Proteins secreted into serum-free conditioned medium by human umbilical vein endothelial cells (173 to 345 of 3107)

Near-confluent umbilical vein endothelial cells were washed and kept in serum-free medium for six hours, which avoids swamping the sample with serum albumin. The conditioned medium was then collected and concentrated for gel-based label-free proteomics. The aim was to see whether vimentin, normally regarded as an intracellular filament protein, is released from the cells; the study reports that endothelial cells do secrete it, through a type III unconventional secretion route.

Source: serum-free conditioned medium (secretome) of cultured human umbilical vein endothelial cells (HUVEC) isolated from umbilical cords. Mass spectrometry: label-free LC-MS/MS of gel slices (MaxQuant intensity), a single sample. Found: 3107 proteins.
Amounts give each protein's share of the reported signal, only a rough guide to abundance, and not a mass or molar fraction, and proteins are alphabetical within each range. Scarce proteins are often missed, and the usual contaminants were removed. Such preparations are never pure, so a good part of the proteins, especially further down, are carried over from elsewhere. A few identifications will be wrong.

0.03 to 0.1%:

| gene name | usual location |
| --- | --- |
| ABI3BP | secreted |
| ACLY | cytoplasm and cytosol |
| ADAM9 | cell membrane and secreted |
| AGRN | secreted and extracellular space |
| AHNAK | nucleus |
| AKR1A1 | cytoplasm and cytosol |
| AKR1B1 | cytoplasm |
| ALCAM | cell membrane and cell projection |
| ALDOC |  |
| AP2A1 | cell membrane and membrane |
| AP2B1 | cell membrane and membrane |
| APP | cell membrane and membrane |
| ARPC1B | cytoplasm and cytoskeleton |
| ARPC3 | cytoplasm and cytoskeleton |
| ARPC4 | cytoplasm and cytoskeleton |
| C3 | secreted and cell surface |
| CALM1 |  |
| CAND1 | cytoplasm and nucleus |
| CAPZA1 | cytoplasm and cytoskeleton |
| CAPZA2 |  |
| CASP3 | cytoplasm |
| CCT3 | cytoplasm |
| CCT6A | cytoplasm |
| CD9 | cell membrane and membrane |
| CDH11 | cell membrane |
| CDH5 | cell junction and adherens junction |
| COL4A2 | secreted and extracellular space |
| COL5A1 | secreted and extracellular space |
| COL5A2 | secreted and extracellular space |
| COPA | cytoplasm and Golgi |
| COPB2 | cytoplasm and cytosol |
| COPG1 | cytoplasm and Golgi |
| CPE | cytoplasmic vesicle and secretory vesicle |
| CS | mitochondrion |
| CSE1L | cytoplasm and nucleus |
| CST3 | secreted |
| CTNNB1 | cytoplasm and nucleus |
| CTSD | lysosome and melanosome |
| CXCL8 | secreted |
| DDB1 | cytoplasm and nucleus |
| DKK1 | secreted |
| DKK3 | secreted |
| DPP3 | cytoplasm and cytosol |
| DSTN |  |
| DYNC1H1 | cytoplasm and cytoskeleton |
| EEF1D | nucleus |
| EHD1 | recycling endosome membrane and early endosome membrane |
| EIF2S1 | cytoplasm and stress granule |
| EIF2S3/EIF2S3B | cytoplasm and cytosol |
| EIF3E | cytoplasm and nucleus |
| EIF3I | cytoplasm |
| F11 | secreted |
| FABP5 | cytoplasm and nucleus |
| FASN | cytoplasm and melanosome |
| FBLN1 | secreted and extracellular space |
| FBN2 | secreted and extracellular space |
| FH | mitochondrion and cytoplasm |
| FHL2 | cytoplasm and nucleus |
| G6PD | cytoplasm and cytosol |
| GALNT2 | Golgi and secreted |
| GANAB | endoplasmic reticulum and Golgi |
| GARS1 | cytoplasm and cell projection |
| GBE1 |  |
| GDF15 | secreted |
| GDF6 | secreted |
| GDI1 | cytoplasm and Golgi |
| GGH | secreted and extracellular space |
| GSN | cytoplasm and cytoskeleton |
| GSTO1 | cytoplasm and cytosol |
| H2AZ2/H2AZ1 | nucleus and chromosome |
| H4C1 | nucleus and chromosome |
| HARS1 | cytoplasm |
| HMCN1 | secreted and extracellular space |
| HMGB1/HMGB1P1 | nucleus and chromosome |
| HNRNPC/HNRNPCL1 | nucleus |
| HNRNPH1 | nucleus and nucleoplasm |
| HNRNPL | nucleus and nucleoplasm |
| HSPA1A |  |
| HSPA4 | cytoplasm |
| HSPA9 | mitochondrion and nucleus |
| HSPB1 | cytoplasm and nucleus |
| HSPD1 | mitochondrion |
| HYOU1 | endoplasmic reticulum |
| IGFBP2 | secreted |
| IGFBP3 | secreted and nucleus |
| IL1RL1 | cell membrane and secreted |
| ILF2 | nucleus and nucleolus |
| ILF3 | nucleus and nucleolus |
| INHBA | secreted |
| IPO5 | cytoplasm and nucleus |
| LAMA5 | secreted and extracellular space |
| LTA4H | cytoplasm |
| LTBP1 | secreted and extracellular space |
| MAP1B | cytoplasm and cytoskeleton |
| MAPK1 | cytoplasm and cytoskeleton |
| MATN2 | secreted |
| MCAM | membrane |
| MYL12A/MYL12B |  |
| NAMPT | nucleus and cytoplasm |
| NAP1L1 | nucleus and melanosome |
| NNMT | cytoplasm |
| NPC2 | secreted and endoplasmic reticulum |
| NPEPPS | cytoplasm and cytosol |
| NPM1 | nucleus and nucleolus |
| NRCAM | cell membrane and cell projection |
| NUDC | cytoplasm and cytoskeleton |
| PABPC1 | cytoplasm and stress granule |
| PAFAH1B1 | cytoplasm and cytoskeleton |
| PCBP1 | nucleus and cytoplasm |
| PDCD6IP | cytoplasm and cytosol |
| PDIA6 | endoplasmic reticulum and cell membrane |
| PDLIM5 | postsynaptic density and presynapse |
| PEBP1 | cytoplasm |
| PFKP | cytoplasm |
| PLOD3 | rough endoplasmic reticulum and endoplasmic reticulum |
| POTEE/POTEF |  |
| PPA1 | cytoplasm |
| PPP2R1A | cytoplasm and nucleus |
| PRCP | lysosome |
| PRDX2 | cytoplasm |
| PRDX6 | cytoplasm and lysosome |
| PRMT1 | nucleus and nucleoplasm |
| PSMA1 | cytoplasm and nucleus |
| PSMA2 | cytoplasm and nucleus |
| PSMA3 | cytoplasm and nucleus |
| PSMA4 | cytoplasm and nucleus |
| PSMA5 | cytoplasm and nucleus |
| PSMA6 | cytoplasm and nucleus |
| PSMA7 | cytoplasm and nucleus |
| PSMB1 | cytoplasm and nucleus |
| PSMB2 | cytoplasm and nucleus |
| PSMB5 | cytoplasm and nucleus |
| PVR | cell membrane and secreted |
| RAB11B | recycling endosome membrane and cytoplasmic vesicle |
| RARS1 | cytoplasm and cytosol |
| RNASE1 | secreted |
| RPL12 | cytoplasm |
| RPLP0/RPLP0P6 | nucleus and cytoplasm |
| RPS27A/UBB/UBC | cytoplasm and nucleus |
| RPSA | cell membrane and cytoplasm |
| RRBP1 | endoplasmic reticulum |
| SEPTIN11 | cytoplasm and cytoskeleton |
| SEPTIN2 | cytoplasm and cytoskeleton |
| SEPTIN7 | cytoplasm and chromosome |
| SERPINB6 | cytoplasm |
| SERPINB9 | cytoplasm |
| SERPINE2 | secreted and extracellular space |
| SET | cytoplasm and cytosol |
| SND1 | cytoplasm and nucleus |
| SSB | nucleus |
| ST13/ST13P5/ST13P4 | cytoplasm |
| STAT1 | cytoplasm and nucleus |
| STC2 | secreted |
| STIP1 | cytoplasm and nucleus |
| STRAP | cytoplasm and nucleus |
| SULT1E1 | cytoplasm and cytosol |
| SYNCRIP | cytoplasm and microsome |
| TARS1 | cytoplasm |
| TFPI | secreted and microsome membrane |
| TINAGL1 | secreted |
| TP53I3 |  |
| TPT1 | cytoplasm |
| TUBB3 | cytoplasm and cytoskeleton |
| UAP1 | cytoplasm and cytosol |
| UBE2V1 | nucleus |
| UGDH |  |
| UGP2 | cytoplasm |
| VAT1 | cytoplasm and mitochondrion |
| VCP | cytoplasm and cytosol |
| VPS35 | cytoplasm and membrane |
| WARS1 | cytoplasm |
| YWHAH |  |
| ZYX | cytoplasm and cytoskeleton |